Acidic metabolites in fasting plasma of SPIROMICS participants without COPD (negative-ion reversed-phase panel)

Fasting plasma was collected from SPIROMICS participants, adults aged 40 to 80 recruited mainly for a heavy smoking history, who did not have COPD. The methanol extract was run by reversed-phase chromatography with negative-ion electrospray, which captures free fatty acids, organic acids, sulfated steroids, bile acids and many diet- and microbe-derived conjugates.

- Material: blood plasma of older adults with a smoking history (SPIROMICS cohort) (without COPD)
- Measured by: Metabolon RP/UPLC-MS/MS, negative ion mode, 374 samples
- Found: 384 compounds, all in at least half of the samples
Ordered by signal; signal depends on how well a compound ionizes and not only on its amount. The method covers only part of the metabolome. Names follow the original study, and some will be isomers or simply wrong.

Oleic acid or Vaccenic acid; Palmitic acid; Linoleic acid; Stearic acid; Citric acid; Palmitoleic acid; Lactic acid; Uric acid; p-Cresol sulfate; Myristic acid.
FA 18:3; Arachidonic acid; 1,5-Anhydroglucitol; 4-Methyl-2-oxopentanoic acid; Tryptophan; FA 17:0; Sulfate (tentative); Histidine; Pentadecanoic acid; Aconitic acid.
Tyrosine; Phenol sulfate; 3-Methyl-2-oxopentanoic acid; DHA; FA 14:1; FA 12:0; Indoxyl sulfate; Pyroglutamic acid; Hippuric acid; Androstenediol disulfate.
FA 20:1; FA 20:3; FA 17:1; FA 20:2; Uridine; CMPF; FA 22:5; LPC 0:0/16:0 (tentative); DHEA sulfate; LPE 18:2 (tentative).
3-Hydroxybutyric acid; FA 22:4; 2-Hydroxypalmitic acid; Malic acid; Pyruvic acid; Oxalic acid; 3-Methyl-2-oxobutanoic acid; Pregnenediol disulfate (tentative); Catechol sulfate; FA 20:0.
Pseudouridine; 4-Hydroxyphenyllactic acid; Hydroxy-CMPF (tentative); FA 10:0; 2-Hydroxyisovaleric acid; Glycochenodeoxycholic acid; FA 19:1; Androsterone sulfate; 4-Vinylphenol sulfate; 4-Methylcatechol sulfate.
FA 14:2 (tentative); Glycolithocholic acid sulfate (tentative); Glycocholenic acid sulfate (tentative); Indolelactic acid; FA 16:2; Pantothenic acid; 2-Hydroxystearic acid; MG 18:1; EPA; N1-Methyl-2-pyridone-5-carboxamide.
2,6-Dihydroxybenzoic acid; Glycerol; LPI 20:4 (tentative); FA 12:1 (tentative); FA 10:1 (tentative); Octadecenedioic acid; Creatine; 3-Methylhistidine; 5alpha-Androstane-3beta,17beta-diol disulfate; Ascorbic acid 3-sulfate (tentative).
LPI 18:0; Hypoxanthine; FA 8:0; 2-O-Methylascorbic acid; FA 22:1; N-Acetylthreonine; Nonanoic acid; Pregnenetriol disulfate (tentative); FA 12:1; Epiandrosterone sulfate.
FA 11:1; Pregnenediol sulfate (tentative); Bilirubin (tentative); 5,6-Dihydrouridine; 7-HOCA; LPI 18:2 (tentative); N-Acetylalanine; Glycodeoxycholic acid; N-Acetylaspartic acid; Indoleacetic acid.
4-Hydroxychlorothalonil; Tartronic acid; FA 12:2 (tentative); Nonadecanoic acid; 2,3-Dihydroxy-5-methylthio-4-pentenoic acid (tentative); 3-Methyluric acid (tentative); Glycocholic acid; Stearidonic acid; FA 6:0; Phytanic acid.
3-Methylxanthine; 3-Hydroxyisovaleric acid; Guaiacol sulfate; LPI 18:1; MG 18:2; Methyl 4-hydroxybenzoate sulfate; 3beta-Hydroxy-5-cholestenoic acid; N-Formylmethionine; Salicyluric acid; Pregnenetriol sulfate (tentative).
Tridecenedioic acid (tentative); FA 20:1;DC (tentative); Glycodeoxycholic acid 3-sulfate; Taurocholenate sulfate (tentative); Androstenediol monosulfate; O-Sulfotyrosine; Indolepropionic acid; 3-Hydroxypyridine sulfate; Paraxanthine; Taurolithocholic acid 3-sulfate.
Thymol sulfate; 13-HODE or 9-HODE; Cortisol; FA 19:0; Isoursodeoxycholic acid; 3-Hydroxydecanoic acid; 16alpha-Hydroxy-DHEA 3-sulfate; 3-Hydroxy-2-ethylpropionic acid; 2-Hydroxyphytanic acid (tentative); N-delta-Acetylornithine.
1,7-Dimethyluric acid; Glycoursodeoxycholic acid; Glycochenodeoxycholic acid 3-sulfate; 3-Hydroxydodecanoic acid; Isovaleric acid; 3beta,7alpha-Dihydroxy-5-cholestenoic acid; 4-Ethylphenyl sulfate; 3-Hydroxytetradecanoic acid; 7-Methyluric acid; Benzoic acid.
Octadecadienedioic acid (tentative); 16-Hydroxypalmitic acid; 6-Hydroxyindole sulfate; 5alpha-Pregnane-3beta,20alpha-diol disulfate; 3-Methylcatechol sulfate; 2-Hydroxydecanoic acid; 5-Methyluridine; Octadecanedioic acid; Phenyllactic acid; 4-Allylphenol sulfate.
LPE 18:0 (tentative); p-Cresol glucuronide (tentative); 9-Hydroxystearic acid; 3-Hydroxyoctanoic acid; Eicosanedioic acid; 4-Ethylcatechol sulfate; Indole-3-carboxaldehyde; FA 22:2; LPI 16:0 (tentative); 21-Hydroxypregnenolone disulfate.
2-Hydroxynervonic acid (tentative); 4-Hydroxyhippuric acid; Taurochenodeoxycholic acid; Hexadecanedioic acid; 3-Hydroxyhippuric acid; N-Acetyl-2-aminooctanoic acid (tentative); Tetradecanedioic acid; gamma-CEHC; S-Methylcysteine; FA 10:1.
N-Acetylmethionine; Cholic acid; 3-Hydroxystearic acid; Dodecanedioic acid; FA 7:0; 3-Methoxycatechol sulfate; N-Acetyl-4-chlorophenylalanine; Lithocholic acid sulfate; Cinnamoylglycine; Ethyl beta-glucopyranoside.
N-Acetyltaurine; Glycochenodeoxycholic acid glucuronide; 3-Phenylpropanoic acid; Perfluorooctanoic acid; 2-Hydroxy-3-methylvaleric acid; Taurodeoxycholic acid; 1-Methylhistidine; Androsterone glucuronide; Deoxycholic acid glucuronide; 4-Acetamidobutanoic acid.
Thyroxine; 2-Hydroxyisocaproic acid; Pregnenolone sulfate; Sucrose; 6-Bromotryptophan; Palmitoyl ethanolamide; 2-Aminophenol sulfate; 2-Hydroxyoctanoic acid; Cortisone; C-Glycosyltryptophan.
Fibrinopeptide B (1-13); N-Acetyl-beta-alanine; Deoxycholic acid 12-sulfate (tentative); Docosanedioic acid; trans-3,4-Methyleneheptanoic acid; Oleoyl ethanolamide; FA 16:1;DC (tentative); N6-Acetyllysine; FA 22:3; 11beta-Hydroxyandrosterone glucuronide.
Methyl glucopyranoside; Butyric acid or Isobutyric acid; Kynurenine; 4-Chlorobenzoic acid; Metabolonic lactone sulfate; gamma-Glutamylphenylalanine; Tetradecadienedioic acid (tentative); 3-(3-Hydroxyphenyl)propionic acid; N,N,N-Trimethyl-alanylproline betaine; Salicyluric acid glucuronide (tentative).
gamma-Glutamylvaline; LPG 18:1 (tentative); 4-Allylcatechol sulfate; N-Acetylvaline; Etiocholanolone glucuronide; Taurocholic acid; N-Acetylphenylalanine; Glycoursodeoxycholic acid sulfate; 7-Methylguanine; Vanillylmandelic acid.
4-Hydroxyphenylpyruvic acid; N-Acetyltryptophan; 2-Hydroxybehenic acid; Tartaric acid; 6-Oxopiperidine-2-carboxylic acid; 2,3-Dihydroxy-2-methylbutyric acid; 1-Carboxyethylphenylalanine; 4-Hydroxyphenylacetic acid; gamma-Glutamyltyrosine; LPG 18:2 (tentative).
5-Hydroxyhexanoic acid; LPC 16:1 (tentative); Pristanic acid; Hexanoylglutamine; Cortolone glucuronide; FA 12:1;DC (tentative); Valeric acid; N-Palmitoylglycine; 1-Carboxyethylvaline; Dopamine 3-O-sulfate.
Dihydrothymine; Azelaic acid; Taurodeoxycholic acid 3-sulfate; Isovalerylglycine; N-Acetylleucine; Androstanediol monosulfate; Inosine; 5alpha-Androstane-3alpha,17beta-diol monosulfate; Behenic acid (tentative); 5alpha-Pregnane-3beta,20alpha-diol monosulfate.
Ethyl alpha-glucopyranoside; Isobutyrylglycine; Pregnanediol-3-glucuronide; 2'-O-Methyluridine; 1,3,7-Trimethyluric acid; 2-Hydroxylauric acid; Taurochenodeoxycholic acid 3-sulfate; FA 22:3 (tentative); Phenylpyruvic acid; Ibuprofen.
Sebacic acid; 2-Hydroxyarachidic acid (tentative); Hyocholic acid; N6-Carbamoylthreonyladenosine; 2-Naphthol sulfate; 3-Ethylcatechol sulfate; 3-Hydroxysebacic acid; 1,2,3-Benzenetriol sulfate; LPG 16:0 (tentative); 12,13-DiHOME.
5alpha-Androstane-3beta,17alpha-diol disulfate; beta-Citrylglutamic acid; 2-Butenoylglycine; FA 24:6; Glycomuricholic acid; N-Oleoyltaurine; 5alpha-Androstane-3alpha,17beta-diol disulfate; N4-Acetylcytidine; Ergothioneine; Tyramine O-sulfate.
Eugenol sulfate; MG 20:4; delta-CEHC; N-Acetylisoputreanine; 4-Vinylguaiacol sulfate; Glycolithocholic acid; Propyl 4-hydroxybenzoate sulfate; 2'-Deoxyuridine; 5alpha-Pregnane-3beta,20beta-diol monosulfate; 1,3-Dimethyluric acid.
N-Acetylcitrulline; N-Oleoylserine; 4-Hydroxyphenylacetylglutamine; 3-Indoleglyoxylic acid; N2,N5-Diacetylornithine; 5alpha-Androstane-3beta,17beta-diol monosulfate; 9,10-DiHOME; 1-Carboxyethylleucine; Glycohyocholic acid; Propionylglycine.
trans-2-Hexenoylglycine; Pyrraline; 4-Methylguaiacol sulfate; Phenylacetylglutamic acid; N-Formylanthranilic acid; N-Formylphenylalanine; Gentisic acid; Pantoic acid; 2-Hydroxysebacic acid; 4-Methylbenzenesulfonic acid.
2,4-Dimethylphenol sulfate or 2,5-Dimethylphenol sulfate; 2-Furoylglycine; Fibrinopeptide A (3-16); 3-(3-Hydroxyphenyl)propionic acid sulfate; Hydroquinone sulfate; 17alpha-Hydroxypregnanolone glucuronide; Acisoga; Umbelliferone sulfate; Phenylacetic acid; Indoleacetylglutamine.
N-Acetyltyrosine; 3,7-Dimethyluric acid; Linoleoyl ethanolamide; 3-(3-Amino-3-carboxypropyl)uridine (tentative); 2-Methoxyhydroquinone sulfate; alpha-CMBHC glucuronide; Cytidine; Vanillactic acid; gamma-CEHC glucuronide (tentative); N6-Succinyladenosine.
LPG 18:0; o-Cresol sulfate; S-Adenosylhomocysteine; 1-Carboxyethylisoleucine; N-Stearoyltaurine; 4-Hydroxycoumarin; N-Acetylisoleucine; Homovanillic acid; 3beta-Hydroxy-5-cholenoic acid; 4-Acetylcatechol sulfate.
Indole-3-carboxylic acid; Isoleucylglycine; Chenodeoxycholic acid sulfate; 3-Hydroxydodecanedioic acid (tentative); 4-Methylhexanoylglutamine; N-Acetyl-3-methylhistidine (tentative); 3-Hydroxyarachidic acid (tentative); N-Acetylkynurenine; 3-Hydroxyphenylacetylglutamine; Xanthurenic acid.
Cholic acid glucuronide; 3-Acetylphenol sulfate; 5alpha-Androstane-3alpha,17beta-diol 17-glucuronide; I-Urobilinogen; delta-CEHC glucuronide; 5alpha-Pregnane-diol disulfate; Vanilloylglycine; N2-Methylguanosine; Glycocholic acid glucuronide; 4-Acetylphenyl sulfate.
1-Carboxyethyltyrosine; Corticosterone; Phenol glucuronide; Xanthosine.

Non-esterified fatty acids, chiefly oleic, palmitic, linoleic and stearic acid, dominate, followed by citrate, palmitoleic acid and lactate. Gut microbial co-metabolites such as p-cresol sulfate, indoxyl sulfate and hippurate are prominent, as are adrenal steroid sulfates like DHEA sulfate and androstenediol disulfate. Free fatty acid levels are sensitive to fasting state and sample handling.